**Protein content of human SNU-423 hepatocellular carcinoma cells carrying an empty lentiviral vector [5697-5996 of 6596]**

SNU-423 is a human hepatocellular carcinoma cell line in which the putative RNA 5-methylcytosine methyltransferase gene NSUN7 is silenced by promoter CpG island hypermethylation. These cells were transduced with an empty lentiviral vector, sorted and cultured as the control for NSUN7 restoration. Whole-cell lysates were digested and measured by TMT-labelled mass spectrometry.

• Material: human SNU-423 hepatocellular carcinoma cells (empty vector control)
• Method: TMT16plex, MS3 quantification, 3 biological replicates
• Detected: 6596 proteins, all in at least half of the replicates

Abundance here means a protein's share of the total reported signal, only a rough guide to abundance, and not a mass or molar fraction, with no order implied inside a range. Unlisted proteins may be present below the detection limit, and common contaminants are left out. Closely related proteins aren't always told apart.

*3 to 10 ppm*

| gene | protein name |
| --- | --- |
| ABCC5 | ATP-binding cassette sub-family C member 5 |
| ABCD1 | ATP-binding cassette sub-family D member 1 |
| ABTB2 | Ankyrin repeat and BTB/POZ domain-containing protein 2 |
| ACVR1 | Activin receptor type-1 |
| ADGRA3 | Adhesion G protein-coupled receptor A3 |
| ADGRG6 | Adhesion G-protein coupled receptor G6 |
| AFF4 | AF4/FMR2 family member 4 |
| AKAP11 | A-kinase anchor protein 11 |
| ALAS1 | 5-aminolevulinate synthase, non-specific, mitochondrial |
| AMOTL2 | Angiomotin-like protein 2 |
| ANKIB1 | Ankyrin repeat and IBR domain-containing protein 1 |
| ANKRD50 | Ankyrin repeat domain-containing protein 50 |
| ANKRD52 | Serine/threonine-protein phosphatase 6 regulatory ankyrin repeat subunit C |
| APOBEC3B | DNA dC->dU-editing enzyme APOBEC-3B |
| APTX | Aprataxin |
| ARG2 | Arginase-2, mitochondrial |
| ARHGAP4 | Rho GTPase-activating protein 4 |
| ARHGEF10L | Rho guanine nucleotide exchange factor 10-like protein |
| ARK2N | Protein ARK2N |
| ARL5B | ADP-ribosylation factor-like protein 5B |
| ARVCF | Splicing regulator ARVCF |
| ASAP2 | Arf-GAP with SH3 domain, ANK repeat and PH domain-containing protein 2 |
| ATAT1 | Alpha-tubulin N-acetyltransferase 1 |
| ATF2 | Cyclic AMP-dependent transcription factor ATF-2 |
| ATG4B | Cysteine protease ATG4B |
| ATP11A | Phospholipid-transporting ATPase IH |
| ATP11B | Phospholipid-transporting ATPase IF |
| ATP6V0C | V-type proton ATPase 16 kDa proteolipid subunit c |
| B4GALT3 | Beta-1,4-galactosyltransferase 3 |
| BABAM1 | BRISC and BRCA1-A complex member 1 |
| BAG4 | BAG family molecular chaperone regulator 4 |
| BAP1 | Ubiquitin carboxyl-terminal hydrolase BAP1 |
| BCL7A | B-cell CLL/lymphoma 7 protein family member A |
| BCL7C | B-cell CLL/lymphoma 7 protein family member C |
| BMP2K | BMP-2-inducible protein kinase |
| BRCA1 | Breast cancer type 1 susceptibility protein |
| C4A | Complement C4-A |
| CACNA2D1 | Voltage-dependent calcium channel subunit alpha-2/delta-1 |
| CAMSAP1 | Calmodulin-regulated spectrin-associated protein 1 |
| CBR4 | 3-oxoacyl-[acyl-carrier-protein] reductase |
| CBX2 | Chromobox protein homolog 2 |
| CCNDBP1 | Cyclin-D1-binding protein 1 |
| CCNY | Cyclin-Y |
| CD74 | HLA class II histocompatibility antigen gamma chain |
| CD81 | CD81 antigen |
| CDK19 | Cyclin-dependent kinase 19 |
| CEACAM1 | Cell adhesion molecule CEACAM1 |
| CEBPB | CCAAT/enhancer-binding protein beta |
| CENPI | Centromere protein I |
| CENPN | Centromere protein N |
| CES1 | Liver carboxylesterase 1 |
| CHD7 | Chromodomain-helicase-DNA-binding protein 7 |
| CHPF2 | Chondroitin sulfate glucuronyltransferase |
| CHURC1 | Protein Churchill |
| CIC | Protein capicua homolog |
| CISD3 | CDGSH iron-sulfur domain-containing protein 3, mitochondrial |
| CKAP2L | Cytoskeleton-associated protein 2-like |
| CLCN3 | H(+)/Cl(-) exchange transporter 3 |
| COQ8B | Atypical kinase COQ8B, mitochondrial |
| CPTP | Ceramide-1-phosphate transfer protein |
| CREB5 | Cyclic AMP-responsive element-binding protein 5 |
| CSNK1D | Casein kinase I isoform delta |
| CSNK2A3 | Casein kinase II subunit alpha 3 |
| CTDNEP1 | CTD nuclear envelope phosphatase 1 |
| CYFIP2 | Cytoplasmic FMR1-interacting protein 2 |
| CYHR1 | Cysteine and histidine-rich protein 1 |
| CYTH1 | Cytohesin-1 |
| D2HGDH | D-2-hydroxyglutarate dehydrogenase, mitochondrial |
| DAP | Death-associated protein 1 |
| DMXL2 | DmX-like protein 2 |
| DOCK4 | Dedicator of cytokinesis protein 4 |
| DTNBP1 | Dysbindin |
| EEF1AKMT4 | EEF1A lysine methyltransferase 4 |
| EFNA1 | Ephrin-A1 |
| EML2 | Echinoderm microtubule-associated protein-like 2 |
| ENC1 | Ectoderm-neural cortex protein 1 |
| ENTPD6 | Ectonucleoside triphosphate diphosphohydrolase 6 |
| EPB41L4B | Band 4.1-like protein 4B |
| ERCC6 | DNA excision repair protein ERCC-6 |
| ERICH5 | Glutamate-rich protein 5 |
| ERO1B | ERO1-like protein beta |
| F2R | Proteinase-activated receptor 1 |
| F7 | Coagulation factor VII |
| FADS3 | Fatty acid desaturase 3 |
| FAM171A1 | Protein FAM171A1 |
| FBXL12 | F-box/LRR-repeat protein 12 |
| FBXO3 | F-box only protein 3 |
| FBXO4 | F-box only protein 4 |
| FBXO5 | F-box only protein 5 |
| FCHSD1 | F-BAR and double SH3 domains protein 1 |
| FCHSD2 | F-BAR and double SH3 domains protein 2 |
| FERMT1 | Fermitin family homolog 1 |
| FKRP | Ribitol 5-phosphate transferase FKRP |
| FOXK2 | Forkhead box protein K2 |
| FOXO3 | Forkhead box protein O3 |
| FRK | Tyrosine-protein kinase FRK |
| GALC | Galactocerebrosidase |
| GALNT10 | Polypeptide N-acetylgalactosaminyltransferase 10 |
| GDE1 | Glycerophosphodiester phosphodiesterase 1 |
| GLI4 | Zinc finger protein GLI4 |
| GORASP1 | Golgi reassembly-stacking protein 1 |
| GPBP1 | Vasculin |
| GRB10 | Growth factor receptor-bound protein 10 |
| GREM1 | Gremlin-1 |
| GXYLT1 | Glucoside xylosyltransferase 1 |
| GZF1 | GDNF-inducible zinc finger protein 1 |
| HACD2 | Very-long-chain (3R)-3-hydroxyacyl-CoA dehydratase 2 |
| HAUS8 | HAUS augmin-like complex subunit 8 |
| HIC2 | Hypermethylated in cancer 2 protein |
| HLA-H | Putative HLA class I histocompatibility antigen, alpha chain H |
| HNF1A | Hepatocyte nuclear factor 1-alpha |
| HNF4A | Hepatocyte nuclear factor 4-alpha |
| HNRNPA1L2 | Heterogeneous nuclear ribonucleoprotein A1-like 2 |
| HPN | Serine protease hepsin |
| HPS5 | BLOC-2 complex member HPS5 |
| HSP90AB3P | Putative heat shock protein HSP 90-beta-3 |
| IAH1 | Isoamyl acetate-hydrolyzing esterase 1 homolog |
| IBTK | Inhibitor of Bruton tyrosine kinase |
| IFT140 | Intraflagellar transport protein 140 homolog |
| IPO13 | Importin-13 |
| KANSL1 | KAT8 regulatory NSL complex subunit 1 |
| KAT2A | Histone acetyltransferase KAT2A |
| KATNA1 | Katanin p60 ATPase-containing subunit A1 |
| KDM4A | Lysine-specific demethylase 4A |
| KLB | Beta-klotho |
| KMT2B | Histone-lysine N-methyltransferase 2B |
| KMT2D | Histone-lysine N-methyltransferase 2D |
| LAMP2 | Lysosome-associated membrane glycoprotein 2 |
| LATS1 | Serine/threonine-protein kinase LATS1 |
| LETMD1 | LETM1 domain-containing protein 1 |
| LHPP | Phospholysine phosphohistidine inorganic pyrophosphate phosphatase |
| LMBR1 | Limb region 1 protein homolog |
| LRRC8D | Volume-regulated anion channel subunit LRRC8D |
| LYRM7 | Complex III assembly factor LYRM7 |
| MAFF | Transcription factor MafF |
| MAPKAP1 | Target of rapamycin complex 2 subunit MAPKAP1 |
| MASTL | Serine/threonine-protein kinase greatwall |
| MBNL3 | Muscleblind-like protein 3 |
| MED6 | Mediator of RNA polymerase II transcription subunit 6 |
| MGRN1 | E3 ubiquitin-protein ligase MGRN1 |
| MIEN1 | Migration and invasion enhancer 1 |
| MRM2 | rRNA methyltransferase 2, mitochondrial |
| MRPL32 | Large ribosomal subunit protein bL32m |
| MRPL34 | Large ribosomal subunit protein bL34m |
| MTUS1 | Microtubule-associated tumor suppressor 1 |
| MYO10 | Unconventional myosin-X |
| NAA40 | N-alpha-acetyltransferase 40 |
| NABP1 | SOSS complex subunit B2 |
| NAV2 | Neuron navigator 2 |
| NCOA3 | Nuclear receptor coactivator 3 |
| NCOA4 | Nuclear receptor coactivator 4 |
| NDEL1 | Nuclear distribution protein nudE-like 1 |
| NDRG2 | Protein NDRG2 |
| NDUFAF5 | Arginine-hydroxylase NDUFAF5, mitochondrial |
| NEO1 | Neogenin |
| NFAT5 | Nuclear factor of activated T-cells 5 |
| NFATC3 | Nuclear factor of activated T-cells, cytoplasmic 3 |
| NKIRAS2 | NF-kappa-B inhibitor-interacting Ras-like protein 2 |
| NMRAL1 | NmrA-like family domain-containing protein 1 |
| NOL3 | Nucleolar protein 3 |
| NOMO1 | BOS complex subunit NOMO1 |
| NR2C2AP | Nuclear receptor 2C2-associated protein |
| NSUN6 | tRNA (cytosine(72)-C(5))-methyltransferase NSUN6 |
| NUBPL | Iron-sulfur cluster transfer protein NUBPL |
| NUDT19 | Acyl-coenzyme A diphosphatase NUDT19 |
| OMA1 | Metalloendopeptidase OMA1, mitochondrial |
| ONECUT2 | One cut domain family member 2 |
| OPLAH | 5-oxoprolinase |
| OSGEPL1 | tRNA N6-adenosine threonylcarbamoyltransferase, mitochondrial |
| PANK1 | Pantothenate kinase 1 |
| PAPOLG | Poly(A) polymerase gamma |
| PCDHGB2 | Protocadherin gamma-B2 |
| PDCD7 | Programmed cell death protein 7 |
| PDE10A | cAMP and cAMP-inhibited cGMP 3',5'-cyclic phosphodiesterase 10A |
| PEAK1 | Inactive tyrosine-protein kinase PEAK1 |
| PEDS1 | Plasmanylethanolamine desaturase 1 |
| PEF1 | Peflin |
| PIEZO1 | Piezo-type mechanosensitive ion channel component 1 |
| PIMREG | Protein PIMREG |
| PITPNM1 | Membrane-associated phosphatidylinositol transfer protein 1 |
| PLD2 | Phospholipase D2 |
| PLPP3 | Phospholipid phosphatase 3 |
| PLSCR1 | Phospholipid scramblase 1 |
| PMM1 | Phosphomannomutase 1 |
| PMS2 | Mismatch repair endonuclease PMS2 |
| POLE2 | DNA polymerase epsilon subunit 2 |
| POM121 | Nuclear envelope pore membrane protein POM 121 |
| PON3 | Serum paraoxonase/lactonase 3 |
| PPP1R9A | Neurabin-1 |
| PPP2R5B | Serine/threonine-protein phosphatase 2A 56 kDa regulatory subunit beta isoform |
| PWWP2A | PWWP domain-containing protein 2A |
| PWWP3A | PWWP domain-containing DNA repair factor 3A |
| PXK | PX domain-containing protein kinase-like protein |
| PYCARD | Apoptosis-associated speck-like protein containing a CARD |
| PYGO2 | Pygopus homolog 2 |
| QSOX1 | Sulfhydryl oxidase 1 |
| R3HDM1 | R3H domain-containing protein 1 |
| RAB11B | Ras-related protein Rab-11B |
| RAB3D | Ras-related protein Rab-3D |
| RAD9A | Cell cycle checkpoint control protein RAD9A |
| RALGPS2 | Ras-specific guanine nucleotide-releasing factor RalGPS2 |
| RAP1GAP | Rap1 GTPase-activating protein 1 |
| RBM4B | RNA-binding protein 4B |
| RC3H1 | Roquin-1 |
| RCCD1 | RCC1 domain-containing protein 1 |
| RERE | Arginine-glutamic acid dipeptide repeats protein |
| REXO1 | RNA exonuclease 1 homolog |
| RMI1 | RecQ-mediated genome instability protein 1 |
| RMND5A | E3 ubiquitin-protein transferase RMND5A |
| RNF115 | E3 ubiquitin-protein ligase RNF115 |
| RP9 | Retinitis pigmentosa 9 protein |
| RPP25L | Ribonuclease P protein subunit p25-like protein |
| RUNX1 | Runt-related transcription factor 1 |
| SCAP | Sterol regulatory element-binding protein cleavage-activating protein |
| SCNM1 | Sodium channel modifier 1 |
| SCRN3 | Secernin-3 |
| SEL1L3 | Protein sel-1 homolog 3 |
| SERPINA5 | Plasma serine protease inhibitor |
| SESTD1 | SEC14 domain and spectrin repeat-containing protein 1 |
| SGMS1 | Phosphatidylcholine:ceramide cholinephosphotransferase 1 |
| SGSH | N-sulphoglucosamine sulphohydrolase |
| SHARPIN | Sharpin |
| SHFL | Shiftless antiviral inhibitor of ribosomal frameshifting protein |
| SIPA1L1 | Signal-induced proliferation-associated 1-like protein 1 |
| SLC16A7 | Monocarboxylate transporter 2 |
| SLC19A1 | Reduced folate transporter |
| SLC25A25 | Mitochondrial adenyl nucleotide antiporter SLC25A25 |
| SLC38A2 | Sodium-coupled neutral amino acid symporter 2 |
| SLIT3 | Slit homolog 3 protein |
| SMG7 | Nonsense-mediated mRNA decay factor SMG7 |
| SMIM13 | Small integral membrane protein 13 |
| SMPD1 | Sphingomyelin phosphodiesterase |
| SOS1 | Son of sevenless homolog 1 |
| SOX13 | Transcription factor SOX-13 |
| SPATA20 | Spermatogenesis-associated protein 20 |
| STAMBPL1 | AMSH-like protease |
| STARD10 | START domain-containing protein 10 |
| STARD3NL | STARD3 N-terminal-like protein |
| STK11 | Serine/threonine-protein kinase STK11 |
| SYNJ1 | Synaptojanin-1 |
| SYNPO | Synaptopodin |
| TANGO2 | Transport and Golgi organization protein 2 homolog |
| TBC1D12 | TBC1 domain family member 12 |
| TCF4 | Transcription factor 4 |
| TEPSIN | AP-4 complex accessory subunit Tepsin |
| TIMM10B | Mitochondrial import inner membrane translocase subunit Tim10 B |
| TLCD3A | TLC domain-containing protein 3A |
| TLE5 | TLE family member 5 |
| TMEM115 | Transmembrane protein 115 |
| TMEM120A | Transmembrane protein 120A |
| TMEM135 | Transmembrane protein 135 |
| TMEM177 | Transmembrane protein 177 |
| TMEM47 | Transmembrane protein 47 |
| TMPPE | Transmembrane protein with metallophosphoesterase domain |
| TNFAIP8L1 | Tumor necrosis factor alpha-induced protein 8-like protein 1 |
| TNFRSF12A | Tumor necrosis factor receptor superfamily member 12A |
| TNRC18 | Trinucleotide repeat-containing gene 18 protein |
| TOP3A | DNA topoisomerase 3-alpha |
| TOR1A | Torsin-1A |
| TPBG | Trophoblast glycoprotein |
| TRAF7 | E3 ubiquitin-protein ligase TRAF7 |
| TRAPPC2B | Trafficking protein particle complex subunit 2B |
| TRAPPC5 | Trafficking protein particle complex subunit 5 |
| TRIM41 | E3 ubiquitin-protein ligase TRIM41 |
| TRMT11 | tRNA (guanine(10)-N(2))-methyltransferase TRMT11 |
| TSC1 | Hamartin |
| TTC13 | Tetratricopeptide repeat protein 13 |
| TUBB2B | Tubulin beta-2B chain |
| TUBB8 | Tubulin beta-8 chain |
| UBE2G2 | Ubiquitin-conjugating enzyme E2 G2 |
| UBE3D | E3 ubiquitin-protein ligase E3D |
| UBTD2 | Ubiquitin domain-containing protein 2 |
| UBXN2B | UBX domain-containing protein 2B |
| UHRF2 | E3 ubiquitin-protein ligase UHRF2 |
| UNC93B1 | Protein unc-93 homolog B1 |
| USF2 | Upstream stimulatory factor 2 |
| USP40 | Ubiquitin carboxyl-terminal hydrolase 40 |
| USP54 | Ubiquitin carboxyl-terminal hydrolase 54 |
| USP6NL | USP6 N-terminal-like protein |
| VAMP3 | Vesicle-associated membrane protein 3 |
| VPS26C | Vacuolar protein sorting-associated protein 26C |
| WASF1 | Actin-binding protein WASF1 |
| WDR59 | GATOR2 complex protein WDR59 |
| WDR7 | WD repeat-containing protein 7 |
| WLS | Protein wntless homolog |
| WNK4 | Serine/threonine-protein kinase WNK4 |
| ZBTB33 | Transcriptional regulator Kaiso |
| ZFAND5 | AN1-type zinc finger protein 5 |
| ZNF106 | Zinc finger protein 106 |
| ZNF146 | Zinc finger protein OZF |
| ZNF185 | Zinc finger protein 185 |
| ZNF280D | Zinc finger protein 280D |
| ZNF561 | Zinc finger protein 561 |
| ZNF593 | Zinc finger protein 593 |
| ZNF629 | Zinc finger protein 629 |
| ZNF7 | Zinc finger protein 7 |
| ZNF706 | Zinc finger protein 706 |
| ZNF771 | Zinc finger protein 771 |
| ZRSR2 | U2 small nuclear ribonucleoprotein auxiliary factor 35 kDa subunit-related protein 2 |
| ZSCAN18 | Zinc finger and SCAN domain-containing protein 18 |